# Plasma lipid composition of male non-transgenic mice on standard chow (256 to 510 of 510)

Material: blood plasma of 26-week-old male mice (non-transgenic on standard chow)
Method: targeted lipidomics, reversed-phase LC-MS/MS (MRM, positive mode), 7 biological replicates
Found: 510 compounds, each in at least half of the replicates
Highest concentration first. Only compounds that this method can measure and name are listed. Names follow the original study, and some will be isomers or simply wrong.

CE 20:1
TG O-50:1
PE 18:0_20:3
PE O-38:5
LPI 18:0
PC P-16:0/18:1
PC O-18:1/18:1
PC 14:0_20:4
PC P-18:0/22:6
PC 14:0_22:6
PC 18:0_22:4
LPI 18:2
DG 14:0_18:2
PE O-18:0/22:5
PE 18:0_22:5
HexCer 18:1;O2/24:0
PE P-16:0/18:1
PE P-16:0/22:5
PE P-18:1/18:2
DG 18:2_20:4
PC O-18:0/18:1
SM 18:1;O2/14:0 or SM 16:1;O2/16:0
SM 42:4
PC 42:6
LPC 24:0
PG 36:2
PE 16:0_20:5
LPC 15-MHDA
PC P-16:0/16:0
SM 18:2;O2/23:0
PC 39:5
DG 18:0_20:4
PC 31:0
PC P-36:3
PC 33:0
PC O-16:0/20:3
PC 40:7
LPC O-18:0
TG O-52:0
PE P-20:0/20:4
PI 17:0_18:2
PE P-18:0/18:1
PC P-18:1/22:6
TG O-54:3
PC 42:5
PE 16:1_20:4
PE O-16:0/20:4
PC 42:9
PE P-16:0/20:5
PG 34:1
PC O-36:5
PE P-18:0/22:5
LPC 22:1
PC 36:6
DG 16:0_22:6
Cer 18:1;O2/23:0
TG O-50:2
PC 42:8
DG 18:1_22:5
CE 20:0
PC P-18:0/20:4
PE O-34:1
PC O-32:1
PC O-40:5
PE O-16:0/18:2
PE 16:0_18:3
CAR 18:1
PS 38:4
PE P-18:1/18:1
PE P-18:0/20:5
PE P-17:0/22:6
LPC 19:1
PS 40:6
LPC 22:4
PC P-42:5
PI 16:0_16:1
PE O-18:1/22:6
SM 37:1;O2
LPC O-20:0
PC P-18:0/18:2
SM 40:4;O2
PE P-20:0/18:2
SM 43:1;O2
PE 16:1_18:2
Cer 18:1;O2/16:0
DG 16:0_20:4
PE P-16:0/22:4
CE 22:1
PE 16:0_16:1
PE 17:0_18:2
CAR 16:0
LPC P-16:0
PC P-16:0/20:5
PC O-32:2
TG O-54:4
PE P-20:0/18:1
PE 17:0_20:4
PE P-20:1/22:6
HexCer 18:1;O2/20:0
PC 44:12
SM 35:1;O2
PC P-16:0/16:1
PE O-16:0/20:3
PC 42:2
PC P-18:1/18:1
PG 36:1
SM 18:2;O2/18:1
PI 17:0_18:1
Cer 18:0;O2/22:0
PC O-34:4
PE P-18:1/22:5
SM 43:2;O2
DE 16:0
PC 31:1
PE O-18:1/18:2
Cer 18:2;O2/24:0
PE P-18:0/22:4
SM 41:0;O2
PC P-18:0/22:5
Cer 18:0;O2/24:0
PIP 38:4
Cer 18:2;O2/22:0
PE P-16:0/18:3
PC 42:3
CE 24:0
PI 34:0
PC 28:0
HexCer 18:2;O2/22:0
CE 22:0
LPC O-22:0
Cer 18:0;O2/24:1
DG 16:0_22:5
PS 40:5
PS 36:1
PS 38:5
CE 24:1
PE 17:0_22:6
Cer 18:2;O2/24:1
PE P-20:1/20:4
Sphingosine
SM 18:0;O2/22:0
PC O-42:4
PE P-18:0/18:3
SM 37:2;O2
PC P-35:2
Cer 18:1;O2/20:0
PI 39:6
PE O-16:0/22:4
PS 36:2
PS 38:3
PE P-17:0/20:4
PA 36:2
PE P-16:0/20:3
Cer 17:1;O2/24:0
LPC O-22:1
PC P-16:0/18:3
PC 34:5
PC P-17:0/20:4
PA 34:1
PC 35:5
Cer 18:0;O2/16:0
PE 16:0_16:0
Cer 17:1;O2/22:0
LPC O-24:1
PE 20:0_20:4
PE 18:0_22:4
Cer 17:1;O2/24:1
SM 18:2;O2/17:0
PC 42:4
PI 16:0_16:0
PE O-36:5
LPE P-16:0
PC O-16:0/18:0
LPE P-18:0
SM 16:1;O2/19:0
PE P-18:1/22:4
PC 34:2;O
SM 18:2;O2/14:0
PC O-42:7
PC 44:4
PE P-18:1/20:5
PC O-36:0
Hex2Cer 18:1;O2/24:1
GM3 18:1;O2/18:0
PE 17:0_18:1
PC 44:5
SM 44:2;O2
SM 19:1;O2/24:1
HexCer 18:1;O2/18:0
GM3 18:1;O2/16:0
Ubiquinone
PC O-42:6
PE P-18:0/20:3
Cer 18:1;O2/18:0
LPC P-18:0
Cer 18:1;O2/26:0
CAR 18:0
SM 44:3;O2
PC P-15:0/20:4
SM 38:3;O2
PE 15-MHDA_18:2
PE 15-MHDA_22:6
Hex3Cer 18:1;O2/24:1
Cer 18:1;O/24:1
Cer 18:1;O/22:0
Cer 16:1;O2/24:0
PC P-44:5
PA 36:3
LPC 22:6;O
Hex3Cer 18:1;O2/16:0
PC P-16:0/14:0
Cer 17:1;O2/23:0
Cer 18:2;O2/23:0
PC O-44:6
PC 36:4;O
LPC 20:4;O
Hex3Cer 18:1;O2/24:0
Hex3Cer 18:1;O2/18:0
SM 44:1;O2
Cer 18:0;O2/18:0
Cer 18:1;O/24:0
Cer 18:0;O/22:0
Cer 18:0;O/24:1
LPC P-18:1
SM 34:3;O2
Cer 20:1;O2/26:0
Cer 20:1;O2/24:0
LPE P-18:1
PA 36:1
Cer 20:1;O2/22:0
SM 17:1;O2/14:0
PA 36:4
CAR 18:1;OH
GM3 18:1;O2/24:1
GM3 18:1;O2/20:0
Cer 18:0;O/24:0
Hex3Cer 18:1;O2/22:0
Cer 18:1;O2/21:0
GM3 18:1;O2/22:0
CAR 24:0;OH
PC O-46:8
PC P-20:0/20:4
SM 18:0;O2/14:0
Cer 19:1;O2/24:0
PA 40:6
LPC 26:0
GM3 18:2;O2/24:1
PC O-42:5
Cer 18:0;O/20:0
CAR 18:0;OH
Cer 17:1;O2/16:0
Cer 18:1;O/20:0
CAR 24:0
CAR 24:1;OH
CAR 24:1